== Xenopus laevis ubb – Polyubiquitin ==

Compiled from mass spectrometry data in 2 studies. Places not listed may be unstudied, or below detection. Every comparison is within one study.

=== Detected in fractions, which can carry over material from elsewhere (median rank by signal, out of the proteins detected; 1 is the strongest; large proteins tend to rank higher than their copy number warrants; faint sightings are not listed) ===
* egg extract, chromatin [no. 34 of 1100 (2 studies, 31 to 38)]

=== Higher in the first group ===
* sperm chromatin re-isolated from Xenopus laevis egg extract; UV-C irradiated DNA vs untreated DNA: 2.4-fold (n=4)
* chromatin-bound proteins from sperm chromatin incubated in Xenopus laevis egg extract; UV-C (2000 J/m2) treated vs untreated sperm chromatin, both in mock-depleted extract: 1.9-fold (n=4)